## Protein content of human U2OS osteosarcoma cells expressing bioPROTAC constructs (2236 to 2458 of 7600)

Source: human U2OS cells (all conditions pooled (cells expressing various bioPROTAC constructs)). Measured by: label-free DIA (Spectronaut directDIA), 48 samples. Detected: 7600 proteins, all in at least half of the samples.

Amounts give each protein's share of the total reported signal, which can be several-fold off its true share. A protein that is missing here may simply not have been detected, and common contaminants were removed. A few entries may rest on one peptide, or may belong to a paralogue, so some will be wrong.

| Gene name | Protein id | Protein name | Amount (ppm) |
| --- | --- | --- | --- |
| CFAP20 | Q9Y6A4 | Cilia- and flagella-associated protein 20 | 43 |
| NUBP1 | P53384 | Cytosolic Fe-S cluster assembly factor NUBP1 | 43 |
| DAG1 | Q14118 | Dystroglycan 1 | 43 |
| EPDR1 | Q9UM22 | Mammalian ependymin-related protein 1 | 43 |
| PPIC | P45877 | Peptidyl-prolyl cis-trans isomerase C | 43 |
| SVIP | Q8NHG7 | Small VCP/p97-interacting protein | 43 |
| NUDCD3 | Q8IVD9 | NudC domain-containing protein 3 | 42 |
| MAGED1 | Q9Y5V3 | Melanoma-associated antigen D1 | 42 |
| KGD4 | P82909 | Alpha-ketoglutarate dehydrogenase component 4 | 42 |
| DIDO1 | Q9BTC0 | Death-inducer obliterator 1 | 42 |
| RBMXL1 | Q96E39 | RNA binding motif protein, X-linked-like-1 | 42 |
| SCYL1 | Q96KG9 | N-terminal kinase-like protein | 42 |
| AQR | O60306 | RNA helicase aquarius | 42 |
| NAA20 | P61599 | N-alpha-acetyltransferase 20 | 42 |
| UBE2V1 | Q13404 | Ubiquitin-conjugating enzyme E2 variant 1 | 42 |
| PHLDB1 | Q86UU1 | Pleckstrin homology-like domain family B member 1 | 42 |
| MTPAP | Q9NVV4 | Poly(A) RNA polymerase, mitochondrial | 42 |
| CSTF1 | Q05048 | Cleavage stimulation factor subunit 1 | 42 |
| COMMD8 | Q9NX08 | COMM domain-containing protein 8 | 42 |
| ZC3H7B | Q9UGR2 | Zinc finger CCCH domain-containing protein 7B | 42 |
| GPD2 | P43304 | Glycerol-3-phosphate dehydrogenase, mitochondrial | 42 |
| NDUFS8 | O00217 | NADH dehydrogenase [ubiquinone] iron-sulfur protein 8, mitochondrial | 42 |
| UHRF1 | Q96T88 | E3 ubiquitin-protein ligase UHRF1 | 42 |
| TK1 | P04183 | Thymidine kinase, cytosolic | 42 |
| ATP5F1E/ATP5F1EP2 | P56381 | ATP synthase F(1) complex subunit epsilon, mitochondrial | 42 |
| MEPCE | Q7L2J0 | 7SK snRNA methylphosphate capping enzyme | 41 |
| GPKOW | Q92917 | G-patch domain and KOW motifs-containing protein | 41 |
| HPCAL1 | P37235 | Hippocalcin-like protein 1 | 41 |
| WDR46 | O15213 | WD repeat-containing protein 46 | 41 |
| NIT2 | Q9NQR4 | Omega-amidase NIT2 | 41 |
| MRPS18B | Q9Y676 | Small ribosomal subunit protein mS40 | 41 |
| PLBD2 | Q8NHP8 | Putative phospholipase B-like 2 | 41 |
| AAAS | Q9NRG9 | Aladin | 41 |
| RRP7A | Q9Y3A4 | Ribosomal RNA-processing protein 7 homolog A | 41 |
| EIF4A2 | Q14240 | Eukaryotic initiation factor 4A-II | 41 |
| LPP | Q93052 | Lipoma-preferred partner | 41 |
| C9orf72 | Q96LT7 | Guanine nucleotide exchange factor C9orf72 | 41 |
| RIOX1 | Q9H6W3 | Ribosomal oxygenase 1 | 41 |
| NUDT11 | Q96G61 | Diphosphoinositol polyphosphate phosphohydrolase 3-beta | 41 |
| EIF2B2 | P49770 | Translation initiation factor eIF2B subunit beta | 41 |
| UBE3A | Q05086 | Ubiquitin-protein ligase E3A | 41 |
| USP4 | Q13107 | Ubiquitin carboxyl-terminal hydrolase 4 | 41 |
| SNTB2 | Q13425 | Beta-2-syntrophin | 41 |
| SLC12A2 | P55011 | Solute carrier family 12 member 2 | 41 |
| DNAJC2 | Q99543 | DnaJ homolog subfamily C member 2 | 41 |
| BRD4 | O60885 | Bromodomain-containing protein 4 | 41 |
| CHP1 | Q99653 | Calcineurin B homologous protein 1 | 41 |
| CHMP2B | Q9UQN3 | Charged multivesicular body protein 2b | 41 |
| RAB10 | P61026 | Ras-related protein Rab-10 | 41 |
| MAPK3 | P27361 | Mitogen-activated protein kinase 3 | 41 |
| MRPL46 | Q9H2W6 | Large ribosomal subunit protein mL46 | 41 |
| TTC1 | Q99614 | Tetratricopeptide repeat protein 1 | 41 |
| ADCY10 | Q96PN6 | Adenylate cyclase type 10 | 41 |
| APOL2 | Q9BQE5 | Apolipoprotein L2 | 41 |
| RHOG | P84095 | Rho-related GTP-binding protein RhoG | 41 |
| PFN2 | P35080 | Profilin-2 | 41 |
| CBLL1 | Q75N03 | E3 ubiquitin-protein ligase Hakai | 41 |
| MAN2B1 | O00754 | Lysosomal alpha-mannosidase | 41 |
| ATP6AP1 | Q15904 | V-type proton ATPase subunit S1 | 41 |
| ADNP | Q9H2P0 | Activity-dependent neuroprotector homeobox protein | 41 |
| RFC1 | P35251 | Replication factor C subunit 1 | 41 |
| FRYL | O94915 | Protein furry homolog-like | 41 |
| RAB3GAP2 | Q9H2M9 | Rab3 GTPase-activating protein non-catalytic subunit | 41 |
| COA6 | Q5JTJ3 | Cytochrome c oxidase assembly factor 6 homolog | 40 |
| ZC3H18 | Q86VM9 | Zinc finger CCCH domain-containing protein 18 | 40 |
| DCAF1 | Q9Y4B6 | DDB1- and CUL4-associated factor 1 | 40 |
| UCHL5 | Q9Y5K5 | Ubiquitin carboxyl-terminal hydrolase isozyme L5 | 40 |
| SLBP | Q14493 | Histone RNA hairpin-binding protein | 40 |
| UTP6 | Q9NYH9 | U3 small nucleolar RNA-associated protein 6 homolog | 40 |
| MIEF1 | L0R8F8 | Mitochondrial ribosome and complex I assembly factor AltMIEF1 | 40 |
| TECR | Q9NZ01 | Very-long-chain enoyl-CoA reductase | 40 |
| SOS2 | Q07890 | Son of sevenless homolog 2 | 40 |
| TRIM56 | Q9BRZ2 | E3 ubiquitin-protein ligase TRIM56 | 40 |
| PTGR2 | Q8N8N7 | Prostaglandin reductase 2 | 40 |
| ZCCHC8 | Q6NZY4 | Zinc finger CCHC domain-containing protein 8 | 40 |
| ZNF667 | Q5HYK9 | Zinc finger protein 667 | 40 |
| KCTD15 | Q96SI1 | BTB/POZ domain-containing protein KCTD15 | 40 |
| LTN1 | O94822 | E3 ubiquitin-protein ligase listerin | 40 |
| GSK3B | P49841 | Glycogen synthase kinase-3 beta | 40 |
| NOP14 | P78316 | Nucleolar protein 14 | 40 |
| MRPL41 | Q8IXM3 | Large ribosomal subunit protein mL41 | 40 |
| WDR70 | Q9NW82 | WD repeat-containing protein 70 | 40 |
| HACD3 | Q9P035 | Very-long-chain (3R)-3-hydroxyacyl-CoA dehydratase 3 | 40 |
| RBM4 | Q9BWF3 | RNA-binding protein 4 | 40 |
| SHC1 | P29353 | SHC-transforming protein 1 | 40 |
| AHCTF1 | Q8WYP5 | Protein ELYS | 40 |
| CIAO2B | Q9Y3D0 | Cytosolic iron-sulfur assembly component 2B | 40 |
| FAF1 | Q9UNN5 | FAS-associated factor 1 | 40 |
| VPS33A | Q96AX1 | Vacuolar protein sorting-associated protein 33A | 40 |
| TBCE | Q15813 | Tubulin-specific chaperone E | 40 |
| LYAR | Q9NX58 | Cell growth-regulating nucleolar protein | 40 |
| GLYR1 | Q49A26 | Cytokine-like nuclear factor N-PAC | 40 |
| TST | Q16762 | Thiosulfate sulfurtransferase | 40 |
| PTK7 | Q13308 | Inactive tyrosine-protein kinase 7 | 40 |
| MRPS24 | Q96EL2 | Small ribosomal subunit protein uS3m | 40 |
| MYH14 | Q7Z406 | Myosin-14 | 40 |
| DHRS7 | Q9Y394 | Dehydrogenase/reductase SDR family member 7 | 40 |
| RAP2B | P61225 | Ras-related protein Rap-2b | 40 |
| SH3BP4 | Q9P0V3 | SH3 domain-binding protein 4 | 40 |
| COPS5 | Q92905 | COP9 signalosome complex subunit 5 | 40 |
| SLC4A1AP | Q9BWU0 | Kanadaptin | 39 |
| CDC45 | O75419 | Cell division control protein 45 homolog | 39 |
| HLA-C | P10321 | HLA class I histocompatibility antigen, C alpha chain | 39 |
| SDSL | Q96GA7 | Serine dehydratase-like | 39 |
| POLR1G | O15446 | DNA-directed RNA polymerase I subunit RPA34 | 39 |
| CANT1 | Q8WVQ1 | Soluble calcium-activated nucleotidase 1 | 39 |
| SCAMP3 | O14828 | Secretory carrier-associated membrane protein 3 | 39 |
| NDUFS6 | O75380 | NADH dehydrogenase [ubiquinone] iron-sulfur protein 6, mitochondrial | 39 |
| NCAM1 | P13591 | Neural cell adhesion molecule 1 | 39 |
| NDRG3 | Q9UGV2 | Protein NDRG3 | 39 |
| POLR2G | P62487 | DNA-directed RNA polymerase II subunit RPB7 | 39 |
| ARFGAP3 | Q9NP61 | ADP-ribosylation factor GTPase-activating protein 3 | 39 |
| UBE2O | Q9C0C9 | (E3-independent) E2 ubiquitin-conjugating enzyme | 39 |
| ERGIC1 | Q969X5 | Endoplasmic reticulum-Golgi intermediate compartment protein 1 | 39 |
| NRBF2 | Q96F24 | Nuclear receptor-binding factor 2 | 39 |
| IPO7 | O95373 | Importin-7 | 39 |
| TRMT1 | Q9NXH9 | tRNA (guanine(26)-N(2))-dimethyltransferase | 39 |
| MOV10 | Q9HCE1 | Helicase MOV-10 | 39 |
| MRPL18 | Q9H0U6 | Large ribosomal subunit protein uL18m | 39 |
| TLE1 | Q04724 | Transducin-like enhancer protein 1 | 39 |
| BCL7C | Q8WUZ0 | B-cell CLL/lymphoma 7 protein family member C | 39 |
| SCPEP1 | Q9HB40 | Retinoid-inducible serine carboxypeptidase | 39 |
| MLH1 | P40692 | DNA mismatch repair protein Mlh1 | 39 |
| COMMD2 | Q86X83 | COMM domain-containing protein 2 | 39 |
| GABARAPL2 | P60520 | Gamma-aminobutyric acid receptor-associated protein-like 2 | 39 |
| RDH11 | Q8TC12 | Retinol dehydrogenase 11 | 39 |
| CHEK1 | O14757 | Serine/threonine-protein kinase Chk1 | 39 |
| HIP1R | O75146 | Huntingtin-interacting protein 1-related protein | 39 |
| PAXBP1 | Q9Y5B6 | PAX3- and PAX7-binding protein 1 | 39 |
| GATD1 | Q8NB37 | Glutamine amidotransferase-like class 1 domain-containing protein 1 | 39 |
| CLASP1 | Q7Z460 | CLIP-associating protein 1 | 39 |
| CRIPT | Q9P021 | Cysteine-rich PDZ-binding protein | 39 |
| AK6 | Q9Y3D8 | Adenylate kinase isoenzyme 6 | 39 |
| EIF2B5 | Q13144 | Translation initiation factor eIF2B subunit epsilon | 39 |
| RRAS | P10301 | Ras-related protein R-Ras | 39 |
| GTF2I | P78347 | General transcription factor II-I | 39 |
| GTF2E2 | P29084 | Transcription initiation factor IIE subunit beta | 39 |
| GTF3C4 | Q9UKN8 | General transcription factor 3C polypeptide 4 | 39 |
| CUL1 | Q13616 | Cullin-1 | 39 |
| YRDC | Q86U90 | Threonylcarbamoyl-AMP synthase | 39 |
| GABPA | Q06546 | GA-binding protein alpha chain | 39 |
| PRKAG1 | P54619 | 5'-AMP-activated protein kinase subunit gamma-1 | 39 |
| DDX50 | Q9BQ39 | ATP-dependent RNA helicase DDX50 | 39 |
| OARD1 | Q9Y530 | ADP-ribose glycohydrolase OARD1 | 39 |
| MRPL50 | Q8N5N7 | Large ribosomal subunit protein mL50 | 39 |
| COL6A2 | P12110 | Collagen alpha-2(VI) chain | 39 |
| BPNT2 | Q9NX62 | Golgi-resident adenosine 3',5'-bisphosphate 3'-phosphatase | 39 |
| SNF8 | Q96H20 | Vacuolar-sorting protein SNF8 | 39 |
| POLR2E | P19388 | DNA-directed RNA polymerases I, II, and III subunit RPABC1 | 39 |
| NF2 | P35240 | Merlin | 38 |
| PTGES2 | Q9H7Z7 | Prostaglandin E synthase 2 | 38 |
| NELFCD | Q8IXH7 | Negative elongation factor C/D | 38 |
| SUPT5H | O00267 | Transcription elongation factor SPT5 | 38 |
| FAM91A1 | Q658Y4 | Protein FAM91A1 | 38 |
| LAMB1 | P07942 | Laminin subunit beta-1 | 38 |
| UBE2L6 | O14933 | Ubiquitin/ISG15-conjugating enzyme E2 L6 | 38 |
| UBL7 | Q96S82 | Ubiquitin-like protein 7 | 38 |
| XAB2 | Q9HCS7 | Pre-mRNA-splicing factor SYF1 | 38 |
| MRPS31 | Q92665 | Small ribosomal subunit protein mS31 | 38 |
| GNA11 | P29992 | Guanine nucleotide-binding protein subunit alpha-11 | 38 |
| TRIP12 | Q14669 | E3 ubiquitin-protein ligase TRIP12 | 38 |
| CTDSPL2 | Q05D32 | CTD small phosphatase-like protein 2 | 38 |
| POP1 | Q99575 | Ribonucleases P/MRP protein subunit POP1 | 38 |
| POGZ | Q7Z3K3 | Pogo transposable element with ZNF domain | 38 |
| DCUN1D4 | Q92564 | DCN1-like protein 4 | 38 |
| MAB21L4 | Q08AI8 | Protein mab-21-like 4 | 38 |
| PSME3IP1 | Q9GZU8 | PSME3-interacting protein | 38 |
| BCL10 | O95999 | B-cell lymphoma/leukemia 10 | 38 |
| DYNLT1 | P63172 | Dynein light chain Tctex-type 1 | 38 |
| RAI14 | Q9P0K7 | Ankycorbin | 38 |
| SPATS2L | Q9NUQ6 | SPATS2-like protein | 38 |
| MRPS2 | Q9Y399 | Small ribosomal subunit protein uS2m | 38 |
| NOL11 | Q9H8H0 | Nucleolar protein 11 | 38 |
| SRFBP1 | Q8NEF9 | Serum response factor-binding protein 1 | 38 |
| IKBKG | Q9Y6K9 | NF-kappa-B essential modulator | 38 |
| POM121C | A8CG34 | Nuclear envelope pore membrane protein POM 121C | 38 |
| PARD3 | Q8TEW0 | Partitioning defective 3 homolog | 38 |
| VPS36 | Q86VN1 | Vacuolar protein-sorting-associated protein 36 | 38 |
| SMARCB1 | Q12824 | SWI/SNF-related matrix-associated actin-dependent regulator of chromatin subfamily B member 1 | 38 |
| MOCS2 | O96007 | Molybdopterin synthase catalytic subunit | 38 |
| KHDRBS3 | O75525 | KH domain-containing, RNA-binding, signal transduction-associated protein 3 | 38 |
| SUN1 | O94901 | SUN domain-containing protein 1 | 38 |
| EXOC4 | Q96A65 | Exocyst complex component 4 | 38 |
| MTR | Q99707 | Methionine synthase | 37 |
| JPT1 | Q9UK76 | Jupiter microtubule associated homolog 1 | 37 |
| SPC25 | Q9HBM1 | Kinetochore protein Spc25 | 37 |
| PLCD3 | Q8N3E9 | 1-phosphatidylinositol 4,5-bisphosphate phosphodiesterase delta-3 | 37 |
| DCTN4 | Q9UJW0 | Dynactin subunit 4 | 37 |
| DMWD | Q09019 | Dystrophia myotonica WD repeat-containing protein | 37 |
| RPL7L1 | Q6DKI1 | Ribosomal protein uL30-like | 37 |
| IL1RAP | Q9NPH3 | Interleukin-1 receptor accessory protein | 37 |
| DNPH1 | O43598 | 5-hydroxymethyl-dUMP N-hydrolase | 37 |
| DNAJB12 | Q9NXW2 | DnaJ homolog subfamily B member 12 | 37 |
| TP53RK | Q96S44 | EKC/KEOPS complex subunit TP53RK | 37 |
| SNRPE | P62304 | Small nuclear ribonucleoprotein E | 37 |
| ZWINT | O95229 | Outer kinetochore KNL1 complex subunit ZWINT | 37 |
| ATAD3B | Q5T9A4 | ATPase family AAA domain-containing protein 3B | 37 |
| NFKB1 | P19838 | Nuclear factor NF-kappa-B p105 subunit | 37 |
| SCO1 | O75880 | Protein SCO1 homolog, mitochondrial | 37 |
| CCNB2 | O95067 | G2/mitotic-specific cyclin-B2 | 37 |
| UBE2G1 | P62253 | Ubiquitin-conjugating enzyme E2 G1 | 37 |
| WARS1 | P23381 | Tryptophan--tRNA ligase, cytoplasmic | 37 |
| TACC1 | O75410 | Transforming acidic coiled-coil-containing protein 1 | 37 |
| CLPTM1 | O96005 | Putative lipid scramblase CLPTM1 | 37 |
| MAP1S | Q66K74 | Microtubule-associated protein 1S | 37 |
| MRPL23 | Q16540 | Large ribosomal subunit protein uL23m | 37 |
| PLSCR3 | Q9NRY6 | Phospholipid scramblase 3 | 37 |
| MPZL1 | O95297 | Myelin protein zero-like protein 1 | 37 |
| TUFT1 | Q9NNX1 | Tuftelin | 37 |
| QDPR | P09417 | Dihydropteridine reductase | 37 |
| USP8 | P40818 | Ubiquitin carboxyl-terminal hydrolase 8 | 37 |
| FTSJ1 | Q9UET6 | tRNA (cytidine(32)/guanosine(34)-2'-O)-methyltransferase | 37 |
| AGFG1 | P52594 | Arf-GAP domain and FG repeat-containing protein 1 | 37 |
| CCDC9 | Q9Y3X0 | Coiled-coil domain-containing protein 9 | 37 |
| PTPN12 | Q05209 | Tyrosine-protein phosphatase non-receptor type 12 | 37 |
| HMOX1 | P09601 | Heme oxygenase 1 | 37 |
| CDC34 | P49427 | Ubiquitin-conjugating enzyme E2 R1 | 37 |
| FSTL1 | Q12841 | Follistatin-related protein 1 | 37 |
| PML | P29590 | Protein PML | 37 |
| YME1L1 | Q96TA2 | ATP-dependent zinc metalloprotease YME1L1 | 37 |
| IFT27 | Q9BW83 | Intraflagellar transport protein 27 homolog | 37 |
| MRPS30 | Q9NP92 | Large ribosomal subunit protein mL65 | 37 |
| PPM1A | P35813 | Protein phosphatase 1A | 37 |